**DIS3L (DIS3-like exonuclease 1) in Homo sapiens**

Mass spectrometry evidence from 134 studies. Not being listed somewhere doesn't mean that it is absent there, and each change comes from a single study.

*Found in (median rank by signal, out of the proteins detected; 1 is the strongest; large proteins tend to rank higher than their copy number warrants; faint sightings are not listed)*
  D283 Med cells	no. 2500 of 9600 (1 study)
  NCI-H929 cells	no. 2600 of 8500 (1 study)
  KBM-7 cells	no. 2700 of 7500 (1 study)
  aortic smooth muscle cells	no. 2400 of 5300 (1 study)
  JJN-3 cells	no. 3200 of 8400 (1 study)
  NCI-H660 cells	no. 3400 of 9500 (1 study)
  NALM-6 cells	no. 3200 of 8100 (1 study)
  NCI-H1568 cells	no. 3100 of 7200 (1 study)
  urothelial cells	no. 3300 of 7500 (1 study)
  urothelial cells (Homo sapiens with BK polyomavirus)	no. 3300 of 7500 (1 study)
  LM2 cells	no. 3300 of 7400 (1 study)
  HL-60 cells	no. 2800 of 5400 (3 studies, 1700 to 3300)
  colorectal cancer organoids	no. 3100 of 6400 (1 study)
  germinal vesicle oocytes	no. 3000 of 6000 (1 study)
  pancreatic cancer cells	no. 3200 of 7000 (2 studies, 2500 to 4000)
  2-cell embryo	no. 3100 of 6100 (1 study)
  143B cells	no. 2700 of 4500 (1 study)
  RKO cells	no. 3500 of 7000 (3 studies, 3200 to 5100)
  CD34+ hematopoietic stem/progenitor cells	no. 3600 of 7000 (1 study)
  SEM cells	no. 3900 of 8100 (1 study)
  UT-7 cells	no. 3300 of 5900 (1 study)
  Flp-In T-REx 293 cells	no. 3900 of 8300 (1 study)
  PC-3 cells	no. 4100 of 9000 (1 study)
  LNCaP cells	no. 4300 of 8800 (1 study)
  MM.1S cells	no. 4200 of 8300 (1 study)
  AML cells	no. 3600 of 6200 (2 studies, 3400 to 3900)
  K029A cells	no. 3700 of 6300 (1 study)
  Huh7 cells	no. 4700 of 9800 (3 studies, 1600 to 6600)
  cultured breast cell line	no. 4000 of 6900 (1 study)
  renal proximal tubular epithelial cells (Homo sapiens with BK polyomavirus)	no. 4100 of 7500 (1 study)
  22Rv1 cells	no. 4100 of 7300 (1 study)
  OPM-2 cells	no. 4300 of 8100 (1 study)
  MDA-MB-231 cells	no. 4100 of 7100 (8 studies, middle half 3700 to 5100)
  LS180 cells	no. 5000 of 11000 (1 study)
  RC-K8 cells	no. 4300 of 7800 (1 study)
  OECM-1 cells	no. 4000 of 6700 (1 study)
  TEX cells	no. 4100 of 6800 (1 study)
  renal proximal tubular epithelial cells	no. 4300 of 7500 (1 study)
  K562 cells	no. 4200 of 7200 (10 studies, middle half 3300 to 4800)
  SNU-C5 cells	no. 4500 of 8000 (1 study)
  LP-1 cells	no. 4500 of 8100 (1 study)
  SET-2 cells	no. 3900 of 5900 (1 study)
  SNU-C5 cells (Homo sapiens with Escherichia coli)	no. 4800 of 9100 (1 study)
  MelJuSo cells	no. 4100 of 6700 (1 study)
  HT-29 cells	no. 4200 of 6800 (1 study)
  QBI-293 cells	no. 4200 of 7000 (1 study)
  T-ALL cells	no. 4400 of 7500 (1 study)
  THP-1 macrophages (Homo sapiens with Vaccinia virus)	no. 4400 of 7200 (1 study)
  Jurkat cells	no. 4500 of 7600 (4 studies, 2800 to 5900)
  THP-1 macrophages	no. 4400 of 7100 (1 study)
  SK-MEL-2 cells	no. 4300 of 6600 (1 study)
  A549 cells (Homo sapiens with Simian adenovirus Y25 with Severe acute respiratory syndrome coronavirus 2)	no. 4200 of 6400 (1 study)
  induced pluripotent stem cells	no. 4700 of 7900 (4 studies, 3700 to 6300)
  OCI-Ly1 cells	no. 4700 of 7900 (1 study)
  1321N1 cells	no. 5500 of 11000 (1 study)
  A375 cells	no. 4600 of 7500 (2 studies, 3600 to 5600)
  MCF7 cells	no. 4300 of 6400 (5 studies, 590 to 5700)
  NB1 cells	no. 4900 of 8300 (2 studies, 4100 to 5700)
  GP2d cells	no. 4200 of 6200 (1 study)
  mesenchymal stem cells	no. 4700 of 7500 (1 study)
  Huh7 cells (Homo sapiens with Severe acute respiratory syndrome coronavirus 2)	no. 4700 of 7600 (1 study)
  U937 cells	no. 4400 of 6400 (1 study)
  293T cells	no. 4700 of 7600 (1 study)
  293T cells (Homo sapiens with Severe acute respiratory syndrome coronavirus 2)	no. 4700 of 7600 (1 study)
  A549 cells (Homo sapiens with Influenza A virus)	no. 5100 of 8600 (1 study)
  HEK293T cells	no. 5000 of 8100 (9 studies, middle half 3800 to 5600)
  trophectoderm-like cells	no. 5100 of 8600 (1 study)
  HEK293 cells	no. 5000 of 8200 (10 studies, middle half 4400 to 5500)
  U1 cells (Homo sapiens with Human immunodeficiency virus 1)	no. 4500 of 6400 (1 study)
  KM12 cells	no. 4600 of 6700 (1 study)
  lymphoma cell lines	no. 5400 of 9100 (1 study)
  HCT116 cells	no. 5000 of 7800 (5 studies, 330 to 5500)
  GSC456 glioblastoma stem cells	no. 4800 of 7000 (1 study)
  A549 cells	no. 5100 of 8000 (6 studies, 3900 to 5900)
  MEG-01 cells	no. 4900 of 7400 (1 study)
  HT-1080 cells	no. 5300 of 8500 (2 studies, 5000 to 5600)
  U2OS cells	no. 5100 of 8000 (3 studies, 4300 to 6700)
  SK-MEL-147 cells	no. 5300 of 8000 (1 study)
  HepG2 cells	no. 5400 of 8200 (3 studies, 3800 to 6500)
  MV4-11 cells	no. 5600 of 8400 (2 studies, 4900 to 6200)
  MDA-MB-468 cells	no. 6400 of 11000 (1 study)
  SH-SY5Y cells	no. 5900 of 9400 (5 studies, 430 to 6500)
  HaCaT cells	no. 5700 of 8400 (1 study)
  PSN1 cells	no. 5900 of 8900 (1 study)
  HAP1 cells	no. 5700 of 8400 (3 studies, 3800 to 6300)
  embryonic stem cells	no. 6000 of 9200 (2 studies, 5900 to 6200)
  DLD-1 cells	no. 6100 of 9300 (2 studies, 5700 to 6500)
  SK-MEL-28 cells	no. 7500 of 11000 (1 study)

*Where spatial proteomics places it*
  cytosol, including cytoskeleton	HCC827 cells, NCI-H322 cells, U251 cells

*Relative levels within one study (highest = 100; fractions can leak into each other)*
  LCC2 cells 100, HCC1937 cells 88, MCF7 cells 77, HCC1954 cells 71, down to HCC70 cells 51
  CAL-51 cells 100, SUM149PT cells 67, HCC38 cells 66, MCF7 cells 66, down to T47D cells 49
  HCC1599 cells 100, MDA-MB-231 cells 80, HCC1937 cells 64, HCC2157 cells 63, down to MDA-MB-453 cells 55

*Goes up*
  cultured human cells (FamC set) | Torin vs DMSO | 1.4× (n=4)
  human hiPSC-derived Ngn2-induced neurons vs human hiPSCs | Ngn2-induced neurons (18 days) vs hiPSCs | 3.2× (n=2)
  human K029A melanoma cells | chronic BRAF-inhibitor resistant vs parental, both DMSO-treated | 1.8× (n=3)
  human K029A melanoma cells | pitavastatin plus GGPP vs pitavastatin alone, in BRAF-inhibitor resistant cells | 1.4× (n=3)
  human induced pluripotent stem cell-derived retinal pigment epithelium monolayers | 48 h after enzymatic dissociation vs undissociated monolayer | 1.3× (n=3)

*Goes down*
  human A549 lung adenocarcinoma cells | bleomycin (60 ug/mL, 72 h) vs DMSO control | 1.7× (n=5)
  cultured human cells | covalent PIN1 inhibitor CL41 vs DMSO | 1.4× (n=2)
  human GSC456 glioblastoma stem cells | YRDC knockdown vs control knockdown, both in high threonine medium | 1.3× (n=4)
  human HEK293T cells | cPDS vs untreated | 4.8× (n=5)
  proliferative early-passage human IMR90 lung fibroblasts | Inflachromene (5 days) vs untreated | 1.7× (n=3)
  H9 human embryonic stem cells differentiating into induced neurons by NGN2 induction | day 2 vs day 0 of neuronal differentiation | 1.3× (n=2)
  H9 human embryonic stem cells differentiating into induced neurons by NGN2 induction | day 4 vs day 0 of neuronal differentiation | 1.4× (n=2)
  H9 human embryonic stem cells differentiating into induced neurons by NGN2 induction | day 6 vs day 0 of neuronal differentiation | 1.5× (n=2)
  H9 human embryonic stem cells differentiating into induced neurons by NGN2 induction | day 8 vs day 0 of neuronal differentiation | 1.4× (n=2); this study has 2 more such comparisons
  human iPSC-derived cells carrying doxycycline-inducible NGN2, cultured feeder-free | day 7 of neuronal induction vs undifferentiated iPSCs | 2.7× (n=3)
  human iPSC-derived cells carrying doxycycline-inducible NGN2, cultured feeder-free | day 14 of neuronal induction vs undifferentiated iPSCs | 2.6× (n=3)
  human iPSC-derived cardiomyocytes | day 60 vs day 5 of maturation, cTnC D65A mutant | quantified only in D65A day 5 (n=3)
  human KOLF2.1J iPSCs differentiated into neurons in culture | day 10 of neuronal differentiation vs undifferentiated iPSCs | 3.9× (n=5)
  human KOLF2.1J iPSCs differentiated into neurons in culture | day 28 of neuronal differentiation vs undifferentiated iPSCs | 4× (n=5)
  human Ff-I01 iPSCs differentiated into hepatocyte-like cells in 2D culture | day 7 of differentiation vs day 0 iPSCs | 1.8× (n=3)
  human Ff-I01 iPSCs differentiated into hepatocyte-like cells in 2D culture | day 11 of differentiation vs day 0 iPSCs | 1.5× (n=3)
  human Ff-I01 iPSCs differentiated into hepatocyte-like cells in 2D culture | day 13 of differentiation vs day 0 iPSCs | 2× (n=3)
  human Ff-I01 iPSCs differentiated into hepatocyte-like cells in 2D culture | day 17 of differentiation vs day 0 iPSCs | 2.4× (n=2)
  human Ff-I01 iPSCs differentiated into hepatocyte-like cells in 2D culture | day 21 of differentiation vs day 0 iPSCs | 2.5× (n=3)
  human K029A melanoma cells | pitavastatin (24 h) vs DMSO, in BRAF-inhibitor resistant cells | 1.3× (n=3)
  human MDA-MB-231 breast cancer cells | palbociclib (7 days) vs DMSO, in serum-containing medium | 1.6× (n=2)
  human MDA-MB-231 breast cancer cells | palbociclib (7 days) vs DMSO, serum-free medium for the last 24 h | 1.5× (n=3)
  human MDA-MB-231 triple-negative breast cancer cells | radioresistant vs parental (radiosensitive) | 1.7× (n=3)
  human OMM2.5 uveal melanoma cells expressing Cas9 with a doxycycline-inducible CDS2 sgRNA | doxycycline-induced CDS2 knockout vs DMSO vehicle | 1.6× (n=3)
  human PANC-1 pancreatic cancer cells | RMC-7977 (168 h) vs DMSO | 1.8× (n=3)
  human SH-SY5Y neuroblastoma cells | differentiation for 10 days vs undifferentiated, wild type | 2.7× (n=3)
  human SUM159 breast cancer cells | MZ1-resistant vs parental | quantified only in parental (n=4)

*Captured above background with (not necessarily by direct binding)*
  streptavidin pull-downs of biotinylated proteins from human cells with doxycycline-inducible TurboID fusions | RAF1 catalytic domain-TurboID vs GFP-TurboID, both in full medium | 4.5× (n=3)
  streptavidin pull-downs of biotinylated proteins from human cells with doxycycline-inducible TurboID fusions | RAF1 catalytic domain-TurboID vs GFP-TurboID, both amino acid starved for 30 min | 2.6× (n=3)
  streptavidin pull-downs of biotinylated proteins from human HEK293 Flp-In cells expressing TurboID-RNF10 vs streptavidin pull-downs of biotinylated proteins from human HEK293 Flp-In cells expressing TurboID-eGFP | TurboID-RNF10 (24 h) pull-down vs TurboID-eGFP (6 h induction) pull-down | 3.1× (n=3)
  anti-GFP pull-downs from human HEK293T cells transiently expressing GFP-fusion proteins | GFP-TRIB3 C-terminal deletion pull-down vs GFP alone | quantified only in TRIB3 dC (n=3)
  streptavidin pull-downs from human NB4 promyelocytic leukemia cells differentiated with ATRA for 7 days | BirA-KINDLIN3 vs wild type, both with biotin | quantified only in BirA-KINDLIN3 + biotin (n=3)

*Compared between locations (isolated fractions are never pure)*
  Homo sapiens CD4+ T cells | nucleus vs cytosol, resting cells | 2.7× lower (n=3)
  Homo sapiens CD4+ T cells | membrane/organelle fraction vs cytosol, resting cells | 1.8× lower (n=3)

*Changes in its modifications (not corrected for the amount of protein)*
  S989 phosphorylation (Q8TF46): human MIA PaCa-2 cells | 10% serum (10 min) vs untreated | 5.4× higher (n=4)